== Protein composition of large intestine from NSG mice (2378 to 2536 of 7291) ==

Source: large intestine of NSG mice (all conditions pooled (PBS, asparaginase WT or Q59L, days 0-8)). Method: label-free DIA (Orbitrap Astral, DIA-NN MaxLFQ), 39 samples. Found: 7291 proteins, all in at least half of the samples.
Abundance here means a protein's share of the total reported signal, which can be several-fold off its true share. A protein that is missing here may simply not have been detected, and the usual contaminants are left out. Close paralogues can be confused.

Usp4: 56 ppm; Snf8: 56 ppm; Cryab: 56 ppm; Coq4: 56 ppm; Lrba: 56 ppm; Fabp6: 56 ppm; Gns: 56 ppm; Pter: 56 ppm; Nipsnap3b: 56 ppm; Dmbt1: 56 ppm; Aldh1l2: 56 ppm; Mapre2: 56 ppm; Map2k6: 56 ppm; Hectd3: 56 ppm; Mrpl47: 56 ppm; D2hgdh: 56 ppm; Sdf2: 56 ppm; Trim25: 56 ppm; Atp6v1d: 56 ppm; Pycr3: 56 ppm; Triap1: 56 ppm; Akap1: 56 ppm; Prpsap2: 56 ppm; Stam2: 56 ppm; Adprh: 56 ppm; Pml: 56 ppm.
Zfr: 56 ppm; Gosr1: 56 ppm; Tmsb15b1: 56 ppm; Mrpl43: 55 ppm; Pdp1: 55 ppm; Sec24d: 55 ppm; Ifi35: 55 ppm; Cutc: 55 ppm; Krit1: 55 ppm; Wbp2: 55 ppm; Zcchc8: 55 ppm; Lrrc40: 55 ppm; Dnmt1: 55 ppm; Ddx42: 55 ppm; Smpdl3a: 55 ppm; Prpf6: 55 ppm; Cpsf3: 55 ppm; Xpo7: 55 ppm; Hnrnpll: 55 ppm; Ddx39a: 55 ppm; Cd36: 55 ppm; Csnk2a2: 55 ppm; Htatsf1: 55 ppm; Abcb7: 55 ppm; Rcn1: 55 ppm; Zc3h15: 55 ppm.
Mrpl27: 55 ppm; Tubb4a: 55 ppm; Stk3: 55 ppm; Mtmr1: 55 ppm; Mustn1: 55 ppm; Stom: 55 ppm; Rab27a: 54 ppm; Scrib: 54 ppm; Pir: 54 ppm; Gclm: 54 ppm; Aif1: 54 ppm; Rmdn3: 54 ppm; Agrn: 54 ppm; Hsd11b1: 54 ppm; Yipf6: 54 ppm; Rpl11: 54 ppm; Psme4: 54 ppm; Unc119b: 54 ppm; Ate1: 54 ppm; H3-5/H3c1/H3c2/…: 54 ppm; Rprd1b: 54 ppm; Ldah: 54 ppm; Pnkp: 54 ppm; Crmp1: 54 ppm; Mpp1: 54 ppm; Dnajc9: 54 ppm.
Abcc3: 54 ppm; Nxpe5: 54 ppm; Smarca5: 54 ppm; Prpf4: 54 ppm; Ccdc93: 54 ppm; Tgoln2: 54 ppm; Mbd2: 54 ppm; Fgf1: 54 ppm; Mptx1: 54 ppm; Epn1: 54 ppm; Tom1: 54 ppm; Mrpl19: 54 ppm; Prpf40a: 54 ppm; Yipf4: 54 ppm; Slc2a1: 54 ppm; Abi3bp: 54 ppm; Arap1: 54 ppm; Dip2c: 54 ppm; Fkbp9: 54 ppm; Cpsf1: 53 ppm; Mrps15: 53 ppm; F2: 53 ppm; Acot11: 53 ppm; Gla: 53 ppm; Fech: 53 ppm; Mrpl46: 53 ppm.
Atp8b1: 53 ppm; Ccs: 53 ppm; Akap8: 53 ppm; Wdr7: 53 ppm; Vma21: 53 ppm; Mrps23: 53 ppm; Emc4: 53 ppm; Ptk2: 53 ppm; Ppp2r5d: 53 ppm; Bsdc1: 53 ppm; Atg7: 53 ppm; Coro7: 53 ppm; Fhit: 53 ppm; Igbp1: 53 ppm; Rab3c: 53 ppm; Pdpr: 53 ppm; Cyb5b: 53 ppm; Rabac1: 53 ppm; Atp13a1: 53 ppm; Sgpl1: 53 ppm; Lpo: 52 ppm; Taco1: 52 ppm; C1qtnf9: 52 ppm; Arhgef7: 52 ppm; Nlrx1: 52 ppm; Dnah5: 52 ppm.
Mpdu1: 52 ppm; Bud31: 52 ppm; Naprt: 52 ppm; Col3a1: 52 ppm; Cog4: 52 ppm; Rwdd1: 52 ppm; Hnf4a: 52 ppm; Serpinc1: 52 ppm; Tmed3: 52 ppm; Stam: 52 ppm; Cul5: 52 ppm; Psmf1: 52 ppm; Nectin2: 52 ppm; Abr: 52 ppm; Ubxn7: 52 ppm; Eif2b3: 52 ppm; Ppp6r3: 52 ppm; Pym1: 52 ppm; Rpl19: 52 ppm; Rabgap1: 52 ppm; Cryzl1: 52 ppm; Mtm1: 52 ppm; Tcaf2: 52 ppm; Chordc1: 52 ppm; Ifit1bl1: 51 ppm; Kpna4: 51 ppm.
Srrm2: 51 ppm; Pcyt2: 51 ppm; Ptgis: 51 ppm.